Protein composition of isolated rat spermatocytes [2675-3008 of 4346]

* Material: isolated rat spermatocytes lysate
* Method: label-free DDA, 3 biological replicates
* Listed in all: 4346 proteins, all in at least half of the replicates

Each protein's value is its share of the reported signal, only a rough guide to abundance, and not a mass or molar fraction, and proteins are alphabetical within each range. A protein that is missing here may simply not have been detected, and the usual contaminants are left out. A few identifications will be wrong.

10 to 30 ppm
* Peroxisomal acyl-coenzyme A oxidase 1 (Acox1) [P07872]
* Actin-like 6A (Actl6a) [Q4KM87]
* ARP6 actin-related protein 6 homolog (Actr6) [B2RYQ1]
* ADAM metallopeptidase domain 30 (Adam30) [D3ZIP6]
* A disintegrin and metallopeptidase domain 6 (Adam6) [G3V9N4]
* A-kinase anchor protein 1, mitochondrial (Akap1) [O88884]
* Aldehyde dehydrogenase family 16 member A1 (Aldh16a1) [Q3T1L0]
* Delta-1-pyrroline-5-carboxylate dehydrogenase, mitochondrial (Aldh4a1) [A0A0G2JUB9]
* ALG5, dolichyl-phosphate beta-glucosyltransferase (Alg5) [Q4QQS6]
* N-acetylglucosamine-6-phosphate deacetylase (Amdhd2) [Q5BJY6]
* Amphiphysin (Amph) [A0A0G2JX32]
* Anaphase-promoting complex subunit 5 (Anapc5) [A0A0H2UH97]
* Ankyrin repeat and LEM domain-containing protein 2 (Ankle2) [A0A0G2JXE5]
* Annexin (Anxa11) [Q5XI77]
* MICOS complex subunit (Apool) [Q5U1W6]
* ADP-ribosylation factor GTPase-activating protein 1 (Arfgap1) [Q62848]
* Rho GTPase-activating protein 26 (Arhgap26) [A0A0G2K5D5]
* Rho GTPase activating protein 29 (Arhgap29) [F1LPZ1]
* ADP-ribosylation factor-like 6 interacting protein 1 (Arl6ip1) [Q7TMZ5]
* Armadillo repeat-containing 6 (Armc6) [B2RYL4]
* Armadillo repeat-containing X-linked protein 3 (Armcx3) [A0A0G2KAU2]
* Actin-related protein 2/3 complex subunit 5 (Arpc5) [Q4KLF8]
* Arylsulfatase E (Arse) [Q32KK0]
* ATPase family AAA domain-containing protein 3 (Atad3) [ATAD3_RAT]
* Phospholipid-transporting ATPase (Atp11c) [D3ZFC5]
* ATPase inhibitor, mitochondrial (Atp5if1) [Q03344]
* Aurora kinase A (Aurka) [P59241]
* UDP-GalNAc:beta-1,3-N-acetylgalactosaminyltransferase 1 (B3galnt1) [Q6AY39]
* Beta-1,4 N-acetylgalactosaminyltransferase 1 (B4galnt1) [Q10468]
* Biorientation of chromosomes in cell division 1-like 1 (Bod1l1) [M0RC54]
* BRCA1-associated ATM activator 1 (Brat1) [D3ZSM9]
* Bromodomain testis-specific protein (Brdt) [A0A0G2K4A3]
* BSD domain-containing 1 (Bsdc1) [D4A3M7]
* Calmodulin-regulated spectrin-associated protein 1 (Camsap1) [A0A0G2K5T1]
* Calcyphosine 2 (Caps2) [A0A0G2JWR8]
* F-actin-capping protein subunit alpha-2 (Capza2) [Q3T1K5]
* Caspase recruitment domain family, member 19 (Card19) [A0A0G2K7J6]
* Calpastatin (Cast) [A0A0G2JSY2]
* Chromobox 1 (Cbx1) [D4A3T3]
* Coiled-coil domain-containing 154 (Ccdc154) [A0A0G2K3Z2]
* Coiled-coil domain-containing protein 22 (Ccdc22) [P86182]
* Coiled-coil domain-containing protein 51 (Ccdc51) [A0A0G2JXH2]
* Coiled-coil domain-containing protein 65 (Ccdc65) [CCD65_RAT]
* Coiled-coil domain-containing 92 (Ccdc92) [D3ZBX9]
* Centriolar coiled-coil protein 110 (Ccp110) [D4A3J9]
* CDC23 (Cell division cycle 23, yeast, homolog), isoform CRA_b (Cdc23) [F1LRQ6]
* Serine/threonine-protein kinase MRCK beta (Cdc42bpb) [A0A0G2KB58]
* Parafibromin (Cdc73) [F2Z3T0]
* Cyclin-dependent kinase 13 (Cdk13) [F1M1X9]
* Centromere protein U (Cenpu) [Q4V8G7]
* Calcium homeostasis endoplasmic reticulum protein (Cherp) [D3ZAX5]
* Chromatin-modifying protein 4B-like 1 (Chmp4bl1) [D4A9Z8]
* Uncharacterized protein C11orf70 homolog (CK070_RAT)
* Chloride intracellular channel protein (Clic6) [A0A0G2JTB6]
* Secretory carrier-associated membrane protein (Clk2) [A0A0G2K5Q8]
* CCR4-NOT transcription complex, subunit 2 (Cnot2) [A0A0G2K717]
* Canopy 2 homolog (Zebrafish) (Cnpy2) [A0JN30]
* Serine/threonine-protein phosphatase CPPED1 (Cpped1) [Q66H71]
* Cleavage and polyadenylation-specific factor 1 (Cpsf1) [B5DEL2]
* Cleavage and polyadenylation specific factor 2 (Predicted) (Cpsf2) [D3Z9E6]
* cAMP-responsive element modulator (Crem) [A0A140TAC1]
* Catenin (Cadherin associated protein), beta 1, isoform CRA_a (Ctnnb1) [A0A0G2JT93]
* Carboxypeptidase (Ctsa) [Q6AYS3]
* Cytoplasmic tRNA 2-thiolation protein 2 (Ctu2) [A0A0G2JUT8]
* Cullin-7 (Cul7) [A0A0H2UHP4]
* Homeobox protein cut-like 1 (Cux1) [P53565]
* Dihydrolipoamide acetyltransferase component of pyruvate dehydrogenase complex (Dbt) [B2GV15]
* ATP-dependent RNA helicase DDX39A (Ddx39a) [Q5U216]
* Deoxyguanosine kinase (Dguok) [A0A0G2K478]
* 3-beta-hydroxysterol delta 24 reductase (Dhcr24) [A1KXK4]
* 7-dehydrocholesterol reductase (Dhcr7) [Q9Z2Z8]
* Dihydroorotate dehydrogenase (quinone), mitochondrial (Dhodh) [Q63707]
* Dehydrogenase/reductase 13 (Dhrs13) [D3ZBC7]
* DLG-associated protein 5 (Dlgap5) [B1WC75]
* Dynein axonemal assembly factor 9 (Dnaaf9) [D3ZVN5]
* DnaJ homolog subfamily C member 10 (Dnajc10) [Q498R3]
* DnaJ heat shock protein family (Hsp40) member C21 (Dnajc21) [A0A0G2QC19]
* DnaJ homolog subfamily C member 8 (Dnajc8) [A0A0G2K751]
* Dedicator of cytokinesis 6 (Dock6) [A0A0G2KAH4]
* Deoxyhypusine hydroxylase (Dohh) [Q5PPJ4]
* Dipeptidase 1 (Dpep1) [P31430]
* Protein Dr1 (Dr1) [Q5XI68]
* Destrin (Dstn) [Q7M0E3]
* Deoxythymidylate kinase (Dtymk) [D3ZUJ5]
* Deoxyuridine 5'-triphosphate nucleotidohydrolase (Dut) [P70583]
* Enhancer of mRNA-decapping 3 (Edc3) [F1M7Z1]
* Erythroid differentiation regulatory factor 1 (Edrf1) [A0A0G2K4K6]
* EF-hand domain-containing protein D2 (Efhd2) [Q4FZY0]
* Euchromatic histone lysine methyltransferase 2 (Ehmt2) [A0A0G2JTA5]
* EP300-interacting inhibitor of differentiation 3 (Eid3) [Q4V8G2]
* Eukaryotic translation initiation factor 4E (Eif4e) [P63074]
* ER membrane protein complex subunit 1 (Emc1) [D4A994]
* ER membrane protein complex subunit 4 (Emc4) [D4A0W1]
* ER membrane protein complex subunit 7 (Emc7) [D3ZQL1]
* Enabled homolog (Drosophila) (Enah) [Q5XHX3]
* Ectonucleoside triphosphate diphosphohydrolase 2 (Entpd2) [O35795]
* Extended synaptotagmin 2 (Esyt2) [D3ZJ32]
* ETHE1, persulfide dioxygenase (Ethe1) [B0BNJ4]
* Exonuclease 3'-5' domain-containing 1 (Exd1) [D4AD21]
* Exosome complex component 10 (Exosc10) [D4A1X2]
* Family with sequence similarity 13, member B (Fam13b) [D3ZJY0]
* Protein FAM166A (Fam166a) [F166A_RAT]
* Family with sequence similarity 175, member B (Fam175b) [D4A415]
* Family with sequence similarity 208, member A (Fam208a) [M0RAP6]
* Family with sequence similarity 210, member B (Fam210b) [B2RYM8]
* Protein FAM221A (Fam221a) [A0A0G2JSY5]
* Protein FAM234A (Fam234a) [Q5M7W6]
* Family with sequence similarity 78, member A (Fam78a) [D3ZW92]
* Protein FAM98A (Fam98a) [Q5FWT1]
* Forkhead-associated phosphopeptide-binding domain 1 (Fhad1) [A0A140UHW9]
* Peptidylprolyl isomerase (Fkbp15) [D4AE06]
* Glucose-6-phosphate 1-dehydrogenase (G6pdx) [P05370]
* Growth arrest-specific protein 7 (Gas7) [A0A0G2JT50]
* Gid8 [Q6YDN8]
* GNAS complex locus (Gnas) [B0BMW4]
* Glucosamine-6-phosphate isomerase (Gnpda2) [B5DEZ6]
* N-acetylglucosamine-6-sulfatase (Gns) [F7EQ81]
* Golgi reassembly-stacking protein 1 (Gorasp1) [A0A0G2JWJ7]
* Glypican 4 (Gpc4) [Q642B0]
* Gephyrin (Gphn) [Q03555]
* Transmembrane glycoprotein NMB (Gpnmb) [Q6P7C7]
* Glutathione reductase (Gsr) [A0A0G2JU71]
* Transcription initiation factor IIB (Gtf2b) [P62916]
* General transcription factor II E, polypeptide 1 (Alpha subunit) (Gtf2e1) [G3V992]
* General transcription factor IIF subunit 1 (Gtf2f1) [Q6AY96]
* General transcription factor IIH subunit 3 (Gtf2h3) [Q561R7]
* Testis-specific H1 histone (H1-7) [Q5RKG3]
* Very-long-chain (3R)-3-hydroxyacyl-CoA dehydratase (Hacd2) [D3ZHG0]
* HECT domain E3 ubiquitin protein ligase 4 (Hectd4) [F1LZX5]
* Beta-hexosaminidase subunit beta (Hexb) [Q6AXR4]
* Hydroxymethylglutaryl-CoA lyase, mitochondrial (Hmgcl) [P97519]
* Heterogeneous nuclear ribonucleoprotein D-like (Hnrnpdl) [A0A0G2KAZ7]
* Heterogeneous nuclear ribonucleoprotein L-like (Hnrnpll) [D4A3E1]
* Hook microtubule-tethering protein 2 (Hook2) [E9PTX3]
* HORMA domain-containing protein 1 (Hormad1) [D3ZWE7]
* Heat shock protein family B (small), member 11 (Hspb11) [A0A0G2K664]
* Hsp70-binding protein 1 (Hspbp1) [Q6IMX7]
* HtrA serine peptidase 2 (Htra2) [B0BNB9]
* HYLS1, centriolar and ciliogenesis-associated (Hyls1) [F1M147]
* Insulin-degrading enzyme (Ide) [A0A0G2K7Q7]
* Insulin-like growth factor 2 mRNA-binding protein 3 (Igf2bp3) [A0A0G2K0Y2]
* Insulin-like peptide INSL6 (Insl6) [Q9WV41]
* Integrator complex subunit 11 (Ints11) [Q3MHC2]
* Integrator complex subunit 3 (Ints3) [D3ZUT9]
* IQ domain-containing protein D (Iqcd) [IQCD_RAT]
* IQ motif-containing E (Iqce) [D3ZUL9]
* IQ motif and ubiquitin-like domain-containing protein (Iqub) [Q45GW3]
* Itfg1 protein (Itfg1) [Q5U355]
* Histone acetyltransferase (Kat7) [A0A0G2K9F0]
* KDEL motif-containing protein 2 (Kdelc2) [KDEL2_RAT]
* KH domain-containing, RNA-binding, signal transduction-associated protein 3 (Khdrbs3) [F1LMN8]
* Kinesin-like protein KIF2B (Kif2b) [Q5XI51]
* Kinesin-like protein KIFC1 (Kifc1) [Q5XI63]
* La-related protein 7 (Larp7) [Q5XI01]
* LIM domain and actin-binding protein 1 (Lima1) [F1LR10]
* Mitochondrial import inner membrane translocase subunit TIM23 (LOC100362432) [Q5XIW0]
* X-linked lymphocyte-regulated protein 3A-like (LOC100911047) [M0RDK0]
* Titin-like (LOC102549011) [M0R6R9]
* Protein N-terminal asparagine amidohydrolase (LOC103690022) [A0A0G2JWG0]
* LOC103692829 [A0A0G2JXD0]
* LUC7-like 3 pre-mRNA-splicing factor (Luc7l3) [D3ZFB2]
* LYR motif containing 4 (Lyrm4) [D3ZYM7]
* Complex III assembly factor LYRM7 (Lyrm7) [B4F7A1]
* Uncharacterized protein (M0R9W5)
* Alpha-mannosidase 2 (Man2a1) [P28494]
* Dual specificity mitogen-activated protein kinase kinase 5 (Map2k5) [Q62862]
* Uncharacterized protein (Map3k21) [D4A454]
* Mitogen activated protein kinase binding protein 1 (Predicted) (Mapkbp1) [D3ZSY0]
* Mediator complex subunit 15 (Med15) [G3V684]
* Mediator complex subunit 17 (Med17) [D4ABU0]
* Meiosis/spermiogenesis-associated 1 (Meig1) [A0A0G2JV95]
* Protein MEMO1 (Memo1) [Q4QQR9]
* Neprilysin (Mme) [P07861]
* Matrix metalloproteinase-14 (Mmp14) [Q10739]
* MOB-like protein phocein (Mob4) [Q9QYW3]
* Large ribosomal subunit protein mL38 (Mrpl38) [Q5PQN9]
* Mitochondrial carrier 1 (Mtch1) [B0BN30]
* Mitochondrial translational initiation factor 2 (Mtif2) [F7FDM3]
* Myosin light chain kinase (Mylk) [A0A0G2K0Q7]
* N-alpha-acetyltransferase 35, NatC auxiliary subunit (Naa35) [Q6DKG0]
* Alpha-N-acetylgalactosaminidase (Naga) [Q66H12]
* N-acetyl-alpha-glucosaminidase (Naglu) [D3ZZL3]
* Nck-associated protein 1 (Nckap1) [P55161]
* Nucleoporin NDC1 (Ndc1) [A0A140TAA8]
* NADPH-dependent diflavin oxidoreductase 1 (Ndor1) [D4ABT4]
* Protein NDRG1 (Ndrg1) [Q6JE36]
* Neural precursor cell-expressed, developmentally down-regulated 1 (Nedd1) [D3ZAH3]
* Neudesin (Nenf) [Q6IUR5]
* Collagen, type I, alpha 2 (NEWGENE_621351) [A0A0G2K5E8]
* NHL repeat containing 2 (Predicted) (Nhlrc2) [D3ZLM5]
* Nischarin (Nisch) [Q4G017]
* NLR family, pyrin domain-containing 4 (Nlrp4) [A0A0G2JZV0]
* Nucleolar protein 58 (Nop58) [Q9QZ86]
* Nphp1 protein (Nphp1) [B5DEX2]
* Nucleophosmin/nucleoplasmin, 3 (Npm3) [D3ZYK9]
* Neuroplastin (Nptn) [P97546]
* Nrf1 protein (Nrf1) [B1WC04]
* 5'-nucleotidase domain-containing protein 2 (Nt5dc2) [Q6Q0N3]
* Cytosolic Fe-S cluster assembly factor NUBP1 (Nubp1) [Q5I0L4]
* Diphosphoinositol polyphosphate phosphohydrolase 1 (Nudt3) [Q566C7]
* Nucleoredoxin (Nxn) [D4A0M2]
* ORM1-like 2 (S. cerevisiae) (Predicted), isoform CRA_a (Ormdl2) [D4A2I4]
* Leprecan 1, isoform CRA_c (P3h1) [A0A0G2K199]
* Polyamine oxidase (Paox) [D3Z8W0]
* Poly (ADP-ribose) glycohydrolase, isoform CRA_b (Parg) [G3V8M8]
* Protein disulfide-isomerase A4 (Pdia4) [G3V6T7]
* 3-phosphoinositide-dependent protein kinase 1 (Pdpk1) [O55173]
* Pyruvate dehydrogenase phosphatase regulatory subunit (Pdpr) [D3ZXA6]
* Peroxisomal biogenesis factor 16 (Pex16) [A0A0G2JWT6]
* Membrane-associated progesterone receptor component 1 (Pgrmc1) [A0A0H2UHK2]
* Phosphatidylinositol glycan anchor biosynthesis, class K (Pigk) [Q5XIP2]
* GPI-anchor transamidase component PIGS (Pigs) [Q5XI31]
* Pleckstrin homology domain-containing O2 (Plekho2) [D3Z9K4]
* Procollagen-lysine, 2-oxoglutarate 5-dioxygenase 1 (Plod1) [D3ZQ74]
* Plexin C1 (Plxnc1) [D4A7M0]
* Calcium-independent phospholipase A2-gamma (Pnpla8) [D3ZRC4]
* DNA polymerase epsilon subunit 3 (Pole3) [Q642A5]
* DNA-directed RNA polymerase subunit (Polr1a) [G3V7B7]
* DNA-directed RNA polymerase subunit beta (Polr2b) [G3V8Y5]
* DNA-directed RNA polymerases I, II, and III subunit RPABC1 (Polr2e) [B0BNE2]
* DNA-directed RNA polymerase subunit beta (Polr3b) [D3ZV30]
* Peptidyl-prolyl cis-trans isomerase (Ppih) [D4A5R0]
* Serine/threonine-protein phosphatase PP1-beta catalytic subunit (Ppp1cb) [P62142]
* Protein phosphatase 1, regulatory (Inhibitor) subunit 8 (Ppp1r8) [B1WC70]
* Prolactin regulatory element-binding protein (Preb) [G3V6W2]
* PRP4 pre-mRNA processing factor 4 homolog (Yeast) (Prpf4) [D4A7J8]
* Pre-mRNA-processing factor 40 homolog B (Prpf40b) [F1LTJ8]
* Phosphatidylglycerophosphatase and protein-tyrosine phosphatase 1 (Ptpmt1) [P0C089]
* Qk protein (Qk) [B0BNF5]
* G protein-coupled receptor 21 (Predicted), isoform CRA_a (Rabgap1) [D3ZX42]
* RAB, member of RAS oncogene family-like 2A (Rabl2a) [A0A0G2QC52]
* RAD21 cohesin complex component (Rad21) [Q4KLH7]
* GTP-binding nuclear protein Ran, testis-specific isoform (Rasl2-9) [Q8K586]
* Ras association domain-containing protein 4 (Rassf4) [Q566C5]
* RB1-inducible coiled-coil 1 (Rb1cc1) [D3ZHK4]
* RB-binding protein 4, chromatin-remodeling factor (Rbbp4) [B5DFB2]
* RNA-binding motif protein 25-like 1 (Rbm25l1) [D3Z8R4]
* RNA binding motif protein 39 (Rbm39) [Q5BJP4]
* RALBP1-associated Eps domain-containing 1 (Reps1) [A0A0G2JZY3]
* Similar to CG31122-PA (RGD1306941) [G3V7A7]
* Similar to CG9752-PA (RGD1311345) [F7FM32]
* RGD1562502 protein (RGD1562502) [B2RYV5]
* RGD1564319 protein (RGD1564319) [B1H286]
* Resistance to inhibitors of cholinesterase 8A-like protein (Ric8a) [A0A1L1WKK3]
* Ribosomal oxygenase 2 (Riox2) [Q8CFC1]
* Ring finger protein 17 (Rnf17) [D3ZLP2]
* Ropporin-1 (Ropn1) [Q4KLL5]
* Replication protein A1 (Rpa1) [A0A0G2KAT3]
* 60S ribosomal protein L37a (Rpl37a) [A0A0H2UHU1]
* Small ribosomal subunit protein uS19 (Rps15) [P62845]
* Small ribosomal subunit protein uS10 (Rps20l1) [A0A0G2K6L6]
* 40S ribosomal protein S21 (Rps21) [A0A0G2JXC3]
* 40S ribosomal protein S4 (Rps4y2) [D3ZX01]
* RNA terminal phosphate cyclase domain 1 (Rtcd1) [Q68FS8]
* Protein Smaug homolog 1 (Samd4a) [A0A0G2JUK8]
* Sterile alpha motif domain containing 4B (Samd4b) [D4A769]
* Small COPII coat GTPase SAR1B (Sar1b) [Q5HZY2]
* Lysosome membrane protein 2 (Scarb2) [P27615]
* Signal peptidase complex catalytic subunit SEC11 (Sec11a) [Q6P9X2]
* Selenoprotein V (Selenov) [A0A096MJQ2]
* Splicing factor 3B subunit 4 (Sf3b4) [Q6AYL5]
* Splicing factor 3B subunit 5 (Sf3b5) [D4A5T1]
* Swi5-dependent recombination DNA repair protein 1 homolog (Sfr1) [A0A0H2UHK0]
* Sideroflexin-3 (Sfxn3) [Q9JHY2]
* SUMO-interacting motif-containing protein 1 (Simc1) [F1LWT0]
* Electrogenic aspartate/glutamate antiporter SLC25A12, mitochondrial (Slc25a12) [F1LX07]
* Electrogenic aspartate/glutamate antiporter SLC25A13, mitochondrial (Slc25a13) [F1LZW6]
* ADP/ATP translocase 1 (Slc25a4) [Q05962]
* Solute carrier family 27 (Fatty acid transporter), member 4 (Slc27a4) [G3V7V3]
* Small ArfGAP 1 (Smap1) [M0RC57]
* Smu-1 suppressor of mec-8 and unc-52 homolog (C. elegans) (Smu1) [G3V702]
* RCG27500, isoform CRA_c (Snrpb2) [B5DEQ4]
* NHP2-like protein 1 (Snu13) [P55770]
* Mitochondria-eating protein (Spata18) [A0A0H2UHA4]
* Spastic paraplegia 20 (Troyer syndrome) (Spg20) [E9PT90]
* Serine/arginine-rich splicing factor 9 (Srsf9) [Q5PPI1]
* Single-stranded DNA binding protein 1, isoform CRA_b (Ssbp1) [A0A0G2K747]
* RNA polymerase II subunit A C-terminal domain phosphatase SSU72 (Ssu72) [Q4KLK9]
* Serine/threonine kinase 38 (Stk38) [G3V9Q4]
* RCG25591, isoform CRA_a (Stt3b) [B2RYD7]
* Sulfatase modifying factor 2 (Sumf2) [D3ZTR4]
* Sad1 and UNC84 domain-containing 1 (Sun1) [A0A0G2K016]
* Symplekin (Sympk) [A0A0G2K1E5]
* Synaptojanin-1 (Synj1) [Q62910]
* Threonine--tRNA ligase, mitochondrial (Tars2) [Q68FW7]
* Protein TBRG4 (Tbrg4) [TBRG4_RAT]
* Tudor domain-containing protein 3 (Tdrd3) [A0A096MIS7]
* Neuroprotective protein 13 (Tecr) [B3SVE9]
* Telomeric repeat binding factor 2 (Predicted) (Terf2) [D3ZJF7]
* Tesmin (Tesmin) [Q5XHX9]
* Testis expressed gene 10 (Predicted) (Tex10) [D4A401]
* Testis expressed gene 2 (Tex2) [G3V9L1]
* Testis expressed 264 (Tex264) [Q5XIF0]
* Transcription factor A, mitochondrial (Tfam) [Q91ZW1]
* RCG52996, isoform CRA_a (Tfg) [Q6AYR1]
* Tight junction protein 2 (Tjp2) [Q3ZB99]
* Nuclear transition protein 2 (Tnp2) [P11101]
* Epidermal Langerhans cell protein LCP1 (Tox4) [Q66HT2]
* Tropomyosin alpha-4 chain (Tpm4) [P09495]
* Tra2a protein (Tra2a) [B1WC25]
* Trafficking protein particle complex 6B (Trappc6b) [D3ZES2]
* tRNA (guanine(26)-N(2))-dimethyltransferase (Trmt1) [A0A140UHW6]
* tRNA methyltransferase 10 homolog A (Trmt10a) [A0A0G2K1N0]
* Translin-associated protein X (Tsnax) [Q9JHB5]
* non-specific serine/threonine protein kinase (Tssk1b) [Q6V9Y2]
* Tetratricopeptide repeat protein 30B (Ttc30b) [A0A0H2UHX9]
* Tumor suppressor candidate 3 (Tusc3) [Q6AY49]
* Ubiquilin 2 (Ubqln2) [D4AA63]
* Ubiquilin 4 (Ubqln4) [D4A3P1]
* Ubiquitin protein ligase E3 component n-recognin 2 (Ubr2) [A0A0G2K1U4]
* Protein unc-119 homolog A (Unc119) [Q62885]
* RCG37273, isoform CRA_a (Uqcc1) [Q32Q54]
* URB2 ribosome biogenesis 2 homolog (S. cerevisiae) (Urb2) [D4AAN0]
* RCG47444, isoform CRA_a (Uros) [Q5XIF2]
* UTP20 small subunit processome component (Utp20) [F1LXT3]
* VPS18 CORVET/HOPS core subunit (Vps18) [B5DFJ4]
* Vacuolar protein-sorting-associated protein 25 (Vps25) [P0C0A1]
* Similar to DNA segment, Chr 8, ERATO Doi 531, expressed, isoform CRA_c (Vps37a) [Q4V794]
* Vacuolar protein sorting-associated protein 45 (Vps45) [O08700]
* Vacuolar protein sorting 52 (Yeast), isoform CRA_b (Vps52) [B2GUV2]
* von Willebrand factor A domain-containing protein 9 (Vwa9) [VWA9_RAT]
* WASH complex subunit 1 (Washc1) [B2RYF7]
* Ribosome biogenesis protein WDR12 (Wdr12) [P61480]
* Pre-mRNA-splicing factor SYF1 (Xab2) [Q99PK0]
* X-ray repair cross-complementing protein 5 (Xrcc5) [G3V817]
* Zinc finger, B-box domain-containing (Zbbx) [A0A0G2K3P2]
* Zinc finger BED-type containing 5 (Zbed5) [D3ZTR5]
* Zinc finger, C2HC-type-containing 1A (Zc2hc1a) [A0A0G2K782]
* Putative uncharacterized protein (Zc3h11a) [Q0ZFS5]
* Zinc finger CCCH-type-containing 4 (Zc3h4) [D3ZVW3]
* Zinc finger CCCH-type-containing 7B (Zc3h7b) [A0A0G2K214]
* Zinc finger, C3HC-type-containing 1 (Zc3hc1) [A0A140UHX2]
* RCG33491, isoform CRA_b (Zfp207) [Q498C9]
* Zinc finger, MYND domain containing 15 (Predicted), isoform CRA_a (Zmynd15) [D4A1E1]